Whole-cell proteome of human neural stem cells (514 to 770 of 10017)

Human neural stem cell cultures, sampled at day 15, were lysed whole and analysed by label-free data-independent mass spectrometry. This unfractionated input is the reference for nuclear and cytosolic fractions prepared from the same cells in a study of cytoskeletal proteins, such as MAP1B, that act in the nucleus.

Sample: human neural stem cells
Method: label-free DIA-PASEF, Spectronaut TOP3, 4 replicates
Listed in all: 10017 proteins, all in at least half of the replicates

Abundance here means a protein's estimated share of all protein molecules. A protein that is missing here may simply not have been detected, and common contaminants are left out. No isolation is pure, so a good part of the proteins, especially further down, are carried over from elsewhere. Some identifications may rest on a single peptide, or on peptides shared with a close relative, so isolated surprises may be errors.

rank	gene	name	share (%)	usual_location
514	ATP5ME	ATP synthase F(0) complex subunit e, mitochondrial	0.04	mitochondrion
515	KARS1	Lysine--tRNA ligase	0.04	cytoplasm and cytosol
516	HSPH1	Heat shock protein 105 kDa	0.04	cytoplasm
517	CNN2	Calponin-2	0.04	
518	OGA	Protein O-GlcNAcase	0.04	nucleus and cytoplasm
519	MAP2	Microtubule-associated protein 2	0.04	cytoplasm and cytoskeleton
520	WDR11	WD repeat-containing protein 11	0.04	cytoplasm and cytoskeleton
521	BTF3L4	Transcription factor BTF3 homolog 4	0.04	
522	MSH6	DNA mismatch repair protein Msh6	0.04	nucleus and chromosome
523	GNG5	Guanine nucleotide-binding protein G(I)/G(S)/G(O) subunit gamma-5	0.04	cell membrane
524	ALYREF	THO complex subunit 4	0.04	nucleus and cytoplasm
525	FABP7	Fatty acid-binding protein, brain	0.04	cytoplasm
526	SNU13	NHP2-like protein 1	0.04	nucleus and nucleolus
527	SLC25A24	Mitochondrial adenyl nucleotide antiporter SLC25A24	0.039	mitochondrion
528	CRMP1	Dihydropyrimidinase-related protein 1	0.039	cytoplasm and cytoskeleton
529	MYEF2	Myelin expression factor 2	0.039	nucleus
530	SARNP	SAP domain-containing ribonucleoprotein	0.039	nucleus
531	EIF3G	Eukaryotic translation initiation factor 3 subunit G	0.039	cytoplasm and nucleus
532	RANGAP1	Ran GTPase-activating protein 1	0.039	cytoplasm and nucleus
533	DHX15	ATP-dependent RNA helicase DHX15	0.039	nucleus and nucleolus
534	RARS1	Arginine--tRNA ligase, cytoplasmic	0.039	cytoplasm and cytosol
535	PSMC1	26S proteasome regulatory subunit 4	0.039	cytoplasm and nucleus
536	TOMM22	Mitochondrial import receptor subunit TOM22 homolog	0.039	mitochondrion
537	BCAP31	B-cell receptor-associated protein 31	0.039	endoplasmic reticulum
538	ATN1	Atrophin-1	0.039	nucleus and cytoplasm
539	PSAP	Prosaposin	0.039	lysosome and secreted
540	CTSD	Cathepsin D	0.038	lysosome and melanosome
541	EEF1A2	Elongation factor 1-alpha 2	0.038	endoplasmic reticulum
542	RSL1D1	Ribosomal L1 domain-containing protein 1	0.038	nucleus and nucleolus
543	LRP1	Prolow-density lipoprotein receptor-related protein 1	0.038	cell membrane and membrane
544	ADD1	Alpha-adducin	0.038	cytoplasm and cytoskeleton
545	CPSF6	Cleavage and polyadenylation specificity factor subunit 6	0.038	nucleus and nucleoplasm
546	DCTPP1	dCTP pyrophosphatase 1	0.038	mitochondrion and nucleus
547	RTN3	Reticulon-3	0.038	endoplasmic reticulum and Golgi
548	SURF4	Surfeit locus protein 4	0.038	endoplasmic reticulum and Golgi
549	ALDH3A2	Aldehyde dehydrogenase family 3 member A2	0.038	microsome membrane and endoplasmic reticulum
550	SUGT1	Protein SGT1 homolog	0.038	cytoplasm and nucleus
551	GARS1	Glycine--tRNA ligase	0.038	cytoplasm and cell projection
552	MAPK1	Mitogen-activated protein kinase 1	0.038	cytoplasm and cytoskeleton
553	NDUFB11	NADH dehydrogenase [ubiquinone] 1 beta subcomplex subunit 11, mitochondrial	0.038	mitochondrion
554	TTN	Titin	0.038	cytoplasm and nucleus
555	NCKAP1	Nck-associated protein 1	0.038	cell membrane and cell projection
556	MDK	Midkine	0.038	secreted
557	RPS10	Small ribosomal subunit protein eS10	0.038	cytoplasm and nucleus
558	THRAP3	Thyroid hormone receptor-associated protein 3	0.038	nucleus and nucleoplasm
559	EIF4E	Eukaryotic translation initiation factor 4E	0.037	cytoplasm and p-body
560	EIF5A	Eukaryotic translation initiation factor 5A-1	0.037	cytoplasm and nucleus
561	ARL3	ADP-ribosylation factor-like protein 3	0.037	Golgi and cytoplasm
562	GNG10	Guanine nucleotide-binding protein G(I)/G(S)/G(O) subunit gamma-10	0.037	cell membrane
563	TPR	Nucleoprotein TPR	0.037	nucleus and nuclear pore complex
564	MAP1B	Microtubule-associated protein 1B	0.037	cytoplasm and cytoskeleton
565	TUBAL3	Tubulin alpha chain-like 3	0.037	cytoplasm and cytoskeleton
566	RBM14	RNA-binding protein 14	0.037	nucleus and nucleolus
567	RPS27	Small ribosomal subunit protein eS27	0.037	cytoplasm and nucleus
568	PSMC3	26S proteasome regulatory subunit 6A	0.037	cytoplasm and nucleus
569	EFTUD2	116 kDa U5 small nuclear ribonucleoprotein component	0.037	nucleus
570	CTPS1	CTP synthase 1	0.037	cytoplasm and cytosol
571	PAIP1	Polyadenylate-binding protein-interacting protein 1	0.037	cytoplasm
572	AKR1A1	Aldo-keto reductase family 1 member A1	0.037	cytoplasm and cytosol
573	ATP1B3	Sodium/potassium-transporting ATPase subunit beta-3	0.037	apical cell membrane and basolateral cell membrane
574	AGL	Glycogen debranching enzyme	0.037	cytoplasm
575	LLGL1	Lethal(2) giant larvae protein homolog 1	0.037	early endosome membrane and Golgi
576	GSR	Glutathione reductase, mitochondrial	0.037	mitochondrion and cytoplasm
577	CDC42	Cell division control protein 42 homolog	0.036	cell membrane and cytoplasm
578	SRP9	Signal recognition particle 9 kDa protein	0.036	cytoplasm
579	PPP1CA	Serine/threonine-protein phosphatase PP1-alpha catalytic subunit	0.036	cytoplasm and nucleus
580	UBE2M	NEDD8-conjugating enzyme Ubc12	0.036	
581	GNB2	Guanine nucleotide-binding protein G(I)/G(S)/G(T) subunit beta-2	0.036	cytoplasm and perinuclear region
582	PDCD4	Programmed cell death protein 4	0.036	nucleus and cytoplasm
583	DARS1	Aspartate--tRNA ligase, cytoplasmic	0.036	cytoplasm and cytosol
584	PPA2	Inorganic pyrophosphatase 2, mitochondrial	0.036	mitochondrion
585	MCM4	DNA replication licensing factor MCM4	0.036	nucleus and chromosome
586	BBS9	Protein PTHB1	0.036	cytoplasm and cytoskeleton
587	CLTA	Clathrin light chain A	0.036	cytoplasmic vesicle membrane and membrane
588	EPB41	Protein 4.1	0.036	cytoplasm and cytoskeleton
589	SRRT	Serrate RNA effector molecule homolog	0.036	nucleus and nucleoplasm
590	HADHA	Trifunctional enzyme subunit alpha, mitochondrial	0.036	mitochondrion
591	MAP4	Microtubule-associated protein 4	0.036	cytoplasm and cytoskeleton
592	ATP5MF	ATP synthase F(0) complex subunit f, mitochondrial	0.036	mitochondrion
593	ARCN1	Coatomer subunit delta	0.036	cytoplasm and Golgi
594	OTUB1	Ubiquitin thioesterase OTUB1	0.036	cytoplasm
595	NDUFS3	NADH dehydrogenase [ubiquinone] iron-sulfur protein 3, mitochondrial	0.036	mitochondrion
596	RFC4	Replication factor C subunit 4	0.036	nucleus
597	EPRS1	Bifunctional glutamate/proline--tRNA ligase	0.036	cytoplasm and cytosol
598	PDHB	Pyruvate dehydrogenase E1 component subunit beta, mitochondrial	0.036	mitochondrion
599	XPO1	Exportin-1	0.036	cytoplasm and nucleus
600	KRT19	Keratin, type I cytoskeletal 19	0.036	
601	PSMB2	Proteasome subunit beta type-2	0.036	cytoplasm and nucleus
602	PPP2CA	Serine/threonine-protein phosphatase 2A catalytic subunit alpha isoform	0.036	cytoplasm and nucleus
603	GNB1	Guanine nucleotide-binding protein G(I)/G(S)/G(T) subunit beta-1	0.036	
604	ESYT1	Extended synaptotagmin-1	0.036	endoplasmic reticulum and cell membrane
605	CAD	Multifunctional protein CAD	0.035	cytoplasm and nucleus
606	RNH1	Ribonuclease inhibitor	0.035	cytoplasm and nucleus
607	ACTR1A	Alpha-centractin	0.035	cytoplasm and cytoskeleton
608	MAT2B	Methionine adenosyltransferase 2 subunit beta	0.035	
609	SF3A3	Splicing factor 3A subunit 3	0.035	nucleus
610	FLNC	Filamin-C	0.035	cytoplasm and membrane
611	RPS15	Small ribosomal subunit protein uS19	0.035	cytoplasm
612	LARS1	Leucine--tRNA ligase, cytoplasmic	0.035	cytoplasm
613	PRXL2A	Peroxiredoxin-like 2A	0.035	cytoplasm and secreted
614	PCMT1	Protein-L-isoaspartate(D-aspartate) O-methyltransferase	0.035	cytoplasm and cytosol
615	PELP1	Proline-, glutamic acid- and leucine-rich protein 1	0.035	nucleus and nucleolus
616	ITGB1	Integrin beta-1	0.035	cell membrane and cell projection
617	CDC37	Hsp90 co-chaperone Cdc37	0.035	cytoplasm
618	TCERG1	Transcription elongation regulator 1	0.035	nucleus
619	SLC25A6	ADP/ATP translocase 3	0.035	mitochondrion and membrane
620	DDX42	ATP-dependent RNA helicase DDX42	0.035	cytoplasm and nucleus
621	TOMM40	Mitochondrial import receptor subunit TOM40 homolog	0.035	mitochondrion
622	RANBP2	E3 SUMO-protein ligase RanBP2	0.035	nucleus and nuclear pore complex
623	EIF4A3	Eukaryotic initiation factor 4A-III	0.035	nucleus and cytoplasm
624	DPYSL4	Dihydropyrimidinase-related protein 4	0.035	cytoplasm
625	VAPB	Vesicle-associated membrane protein-associated protein B/C	0.034	endoplasmic reticulum
626	HCFC1	Host cell factor 1	0.034	cytoplasm and nucleus
627	CPSF7	Cleavage and polyadenylation specificity factor subunit 7	0.034	nucleus and cytoplasm
628	CNP	2',3'-cyclic-nucleotide 3'-phosphodiesterase	0.034	membrane and melanosome
629	PALLD	Palladin	0.034	cytoplasm and cytoskeleton
630	NPM3	Nucleoplasmin-3	0.034	nucleus and nucleolus
631	HNRNPA3	Heterogeneous nuclear ribonucleoprotein A3	0.034	nucleus
632	PTK7	Inactive tyrosine-protein kinase 7	0.034	membrane and cell junction
633	MAD1L1	Mitotic spindle assembly checkpoint protein MAD1	0.034	nucleus and chromosome
634	TFAM	Transcription factor A, mitochondrial	0.034	mitochondrion
635	GLDC	Glycine dehydrogenase (decarboxylating), mitochondrial	0.034	mitochondrion
636	MT-ATP6	ATP synthase F(0) complex subunit a	0.034	mitochondrion
637	TXNDC5	Thioredoxin domain-containing protein 5	0.034	endoplasmic reticulum
638	DDX1	ATP-dependent RNA helicase DDX1	0.034	nucleus and cytoplasm
639	SRI	Sorcin	0.034	cytoplasm and sarcoplasmic reticulum membrane
640	NSF	Vesicle-fusing ATPase	0.034	cytoplasm
641	SLC16A1	Monocarboxylate transporter 1	0.034	cell membrane and basolateral cell membrane
642	HNRNPR	Heterogeneous nuclear ribonucleoprotein R	0.034	nucleus and microsome
643	PSMB1	Proteasome subunit beta type-1	0.034	cytoplasm and nucleus
644	RIC1	Guanine nucleotide exchange factor subunit RIC1	0.034	cytoplasm and cytosol
645	TSN	Translin	0.034	cytoplasm and nucleus
646	PABPC4	Polyadenylate-binding protein 4	0.034	cytoplasm
647	NSDHL	Sterol-4-alpha-carboxylate 3-dehydrogenase, decarboxylating	0.034	endoplasmic reticulum and lipid droplet
648	GPD2	Glycerol-3-phosphate dehydrogenase, mitochondrial	0.033	mitochondrion
649	EZR	Ezrin	0.033	apical cell membrane and cell projection
650	NPC2	NPC intracellular cholesterol transporter 2	0.033	secreted and endoplasmic reticulum
651	NUDT5	ADP-sugar pyrophosphatase	0.033	nucleus
652	API5	Apoptosis inhibitor 5	0.033	nucleus and cytoplasm
653	DLAT	Dihydrolipoyllysine-residue acetyltransferase component of pyruvate dehydrogenase complex, mitochondrial	0.033	mitochondrion
654	PHF6	PHD finger protein 6	0.033	nucleus and nucleolus
655	PRRC2C	Protein PRRC2C	0.033	cytoplasm and stress granule
656	DYNLL1	Dynein light chain 1, cytoplasmic	0.033	cytoplasm and cytoskeleton
657	H1-0	Histone H1.0	0.033	nucleus and chromosome
658	HSD17B10	3-hydroxyacyl-CoA dehydrogenase type-2	0.033	mitochondrion
659	EIF6	Eukaryotic translation initiation factor 6	0.033	cytoplasm and nucleus
660	SF3A2	Splicing factor 3A subunit 2	0.033	nucleus
661	NARS1	Asparagine--tRNA ligase, cytoplasmic	0.033	cytoplasm
662	RBM12	RNA-binding protein 12	0.033	nucleus
663	WDR18	WD repeat-containing protein 18	0.033	nucleus and nucleolus
664	SCFD1	Sec1 family domain-containing protein 1	0.033	cytoplasm and endoplasmic reticulum
665	ADRM1	Proteasomal ubiquitin receptor ADRM1	0.033	cytoplasm and nucleus
666	LRRC47	Leucine-rich repeat-containing protein 47	0.033	
667	AK2	Adenylate kinase 2, mitochondrial	0.033	mitochondrion
668	EDF1	Endothelial differentiation-related factor 1	0.033	cytoplasm and nucleus
669	SEC61A1	Protein transport protein Sec61 subunit alpha isoform 1	0.033	endoplasmic reticulum
670	PSPC1	Paraspeckle component 1	0.032	nucleus and nucleolus
671	SMARCA4	SWI/SNF-related matrix-associated actin-dependent regulator of chromatin subfamily A member 4	0.032	nucleus
672	PSMB4	Proteasome subunit beta type-4	0.032	cytoplasm and nucleus
673	ELOC	Elongin-C	0.032	nucleus
674	CIAPIN1	Anamorsin	0.032	cytoplasm and nucleus
675	SRM	Spermidine synthase	0.032	
676	LRPAP1	Alpha-2-macroglobulin receptor-associated protein	0.032	rough endoplasmic reticulum lumen and endoplasmic reticulum
677	CSDE1	Cold shock domain-containing protein E1	0.032	cytoplasm and stress granule
678	TFRC	Transferrin receptor protein 1	0.032	cell membrane and melanosome
679	GLUD1	Glutamate dehydrogenase 1, mitochondrial	0.032	mitochondrion and endoplasmic reticulum
680	NAA50	N-alpha-acetyltransferase 50	0.032	cytoplasm and nucleus
681	CSNK2B	Casein kinase II subunit beta	0.032	nucleus
682	STT3A	Dolichyl-diphosphooligosaccharide--protein glycosyltransferase subunit STT3A	0.032	endoplasmic reticulum
683	SF1	Splicing factor 1	0.032	nucleus
684	RAB7A	Ras-related protein Rab-7a	0.032	cytoplasmic vesicle and phagosome membrane
685	CSRP2	Cysteine and glycine-rich protein 2	0.032	nucleus
686	SSR4	Translocon-associated protein subunit delta	0.032	endoplasmic reticulum
687	UBXN1	UBX domain-containing protein 1	0.032	cytoplasm
688	EXOSC3	Exosome complex component RRP40	0.032	cytoplasm and nucleus
689	NSFL1C	NSFL1 cofactor p47	0.032	nucleus and Golgi
690	SRSF7	Serine/arginine-rich splicing factor 7	0.032	nucleus and cytoplasm
691	PPAT	Amidophosphoribosyltransferase	0.032	
692	PGM2	Phosphopentomutase	0.032	cytoplasm and cytosol
693	DYNC1LI1	Cytoplasmic dynein 1 light intermediate chain 1	0.031	cytoplasm and chromosome
694	HNRNPUL2	Heterogeneous nuclear ribonucleoprotein U-like protein 2	0.031	nucleus
695	RBM8A	RNA-binding protein 8A	0.031	nucleus and cytoplasm
696	CTNNB1	Catenin beta-1	0.031	cytoplasm and nucleus
697	MESD	LRP chaperone MESD	0.031	endoplasmic reticulum
698	NUP210	Nuclear pore membrane glycoprotein 210	0.031	nucleus and nuclear pore complex
699	HDLBP	Vigilin	0.031	cytoplasm and nucleus
700	CNIH4	Protein cornichon homolog 4	0.031	membrane and endoplasmic reticulum
701	EIF3D	Eukaryotic translation initiation factor 3 subunit D	0.031	cytoplasm
702	COX4I1	Cytochrome c oxidase subunit 4 isoform 1, mitochondrial	0.031	mitochondrion
703	LMAN2	Vesicular integral-membrane protein VIP36	0.031	endoplasmic reticulum and Golgi
704	MGST1	Microsomal glutathione S-transferase 1	0.031	endoplasmic reticulum and mitochondrion
705	ACO2	Aconitate hydratase, mitochondrial	0.031	mitochondrion
706	YARS1	Tyrosine--tRNA ligase, cytoplasmic	0.031	cytoplasm and nucleus
707	SART3	Spliceosome associated factor 3, U4/U6 recycling protein	0.031	nucleus and nucleoplasm
708	LRRC40	Leucine-rich repeat-containing protein 40	0.031	
709	NUMA1	Nuclear mitotic apparatus protein 1	0.031	nucleus and nucleoplasm
710	COPB1	Coatomer subunit beta	0.031	cytoplasm and Golgi
711	RAD23B	UV excision repair protein RAD23 homolog B	0.031	nucleus and cytoplasm
712	AKAP12	A-kinase anchor protein 12	0.031	cytoplasm and cell cortex
713	EIF3H	Eukaryotic translation initiation factor 3 subunit H	0.031	cytoplasm
714	GGPS1	Geranylgeranyl pyrophosphate synthase	0.031	cytoplasm and perinuclear region
715	PSME1	Proteasome activator complex subunit 1	0.031	
716	IMPDH2	Inosine-5'-monophosphate dehydrogenase 2	0.031	cytoplasm and nucleus
717	COLGALT1	Procollagen galactosyltransferase 1	0.03	endoplasmic reticulum
718	RAB5C	Ras-related protein Rab-5C	0.03	cell membrane and early endosome membrane
719	ATXN10	Ataxin-10	0.03	cytoplasm and perinuclear region
720	CTNND1	Catenin delta-1	0.03	cell junction and adherens junction
721	HNRNPL	Heterogeneous nuclear ribonucleoprotein L	0.03	nucleus and nucleoplasm
722	MYH14	Myosin-14	0.03	
723	BAX	Apoptosis regulator BAX	0.03	mitochondrion and cytoplasm
724	PSMC2	26S proteasome regulatory subunit 7	0.03	cytoplasm
725	ECI1	Enoyl-CoA delta isomerase 1, mitochondrial	0.03	mitochondrion
726	EIF3I	Eukaryotic translation initiation factor 3 subunit I	0.03	cytoplasm
727	USP10	Ubiquitin carboxyl-terminal hydrolase 10	0.03	cytoplasm and nucleus
728	ALPL	Alkaline phosphatase, tissue-nonspecific isozyme	0.03	cell membrane and extracellular vesicle membrane
729	PSMA5	Proteasome subunit alpha type-5	0.03	cytoplasm and nucleus
730	RAB21	Ras-related protein Rab-21	0.03	endoplasmic reticulum and Golgi
731	HEATR4	HEAT repeat-containing protein 4	0.03	
732	HNRNPA1	Heterogeneous nuclear ribonucleoprotein A1	0.03	nucleus and cytoplasm
733	EPB41L2	Band 4.1-like protein 2	0.03	cytoplasm and cytoskeleton
734	PYCR2	Pyrroline-5-carboxylate reductase 2	0.03	cytoplasm and mitochondrion
735	SLC3A2	Amino acid transporter heavy chain SLC3A2	0.03	apical cell membrane and cell membrane
736	CNOT3	CCR4-NOT transcription complex subunit 3	0.03	cytoplasm and nucleus
737	TXNL1	Thioredoxin-like protein 1	0.03	cytoplasm and nucleus
738	PRDX5	Peroxiredoxin-5, mitochondrial	0.03	mitochondrion and cytoplasm
739	RAC1	Ras-related C3 botulinum toxin substrate 1	0.03	cell membrane and melanosome
740	MTREX	Exosome RNA helicase MTR4	0.03	nucleus and nucleoplasm
741	DDX39B	Spliceosome RNA helicase DDX39B	0.03	nucleus and cytoplasm
742	HTATSF1	17S U2 SnRNP complex component HTATSF1	0.03	nucleus and chromosome
743	NAPA	Alpha-soluble NSF attachment protein	0.03	cell membrane
744	PFAS	Phosphoribosylformylglycinamidine synthase	0.03	cytoplasm
745	MLEC	Malectin	0.03	endoplasmic reticulum
746	DDX3X	ATP-dependent RNA helicase DDX3X	0.03	cell membrane and nucleus
747	ME2	NAD-dependent malic enzyme, mitochondrial	0.03	mitochondrion
748	UQCRC2	Cytochrome b-c1 complex subunit 2, mitochondrial	0.03	mitochondrion
749	RUFY2	RUN and FYVE domain-containing protein 2	0.03	nucleus
750	AP2M1	AP-2 complex subunit mu	0.03	cell membrane and membrane
751	CBX3	Chromobox protein homolog 3	0.029	nucleus
752	EXOSC4	Exosome complex component RRP41	0.029	cytoplasm and nucleus
753	PDCD6IP	Programmed cell death 6-interacting protein	0.029	cytoplasm and cytosol
754	EIF3A	Eukaryotic translation initiation factor 3 subunit A	0.029	cytoplasm
755	VAT1	Synaptic vesicle membrane protein VAT-1 homolog	0.029	cytoplasm and mitochondrion
756	RPLP1	Large ribosomal subunit protein P1	0.029	
757	DDX46	Probable ATP-dependent RNA helicase DDX46	0.029	nucleus and cajal body
758	THAP12	52 kDa repressor of the inhibitor of the protein kinase	0.029	
759	DNAJA2	DnaJ homolog subfamily A member 2	0.029	membrane
760	LSM2	U6 snRNA-associated Sm-like protein LSm2	0.029	nucleus
761	DIRAS1	GTP-binding protein Di-Ras1	0.029	cell membrane
762	ARGLU1	Arginine and glutamate-rich protein 1	0.029	nucleus and chromosome
763	CTBP2	C-terminal-binding protein 2	0.029	nucleus and synapse
764	YBX3	Y-box-binding protein 3	0.029	cytoplasm and nucleus
765	SRPRB	Signal recognition particle receptor subunit beta	0.029	endoplasmic reticulum
766	DCTN2	Dynactin subunit 2	0.029	cytoplasm and cytoskeleton
767	PSMD11	26S proteasome non-ATPase regulatory subunit 11	0.029	nucleus and cytoplasm
768	NME1	Nucleoside diphosphate kinase A	0.029	cytoplasm and nucleus
769	DNAJB1	DnaJ homolog subfamily B member 1	0.029	cytoplasm and nucleus
770	ADSL	Adenylosuccinate lyase	0.029	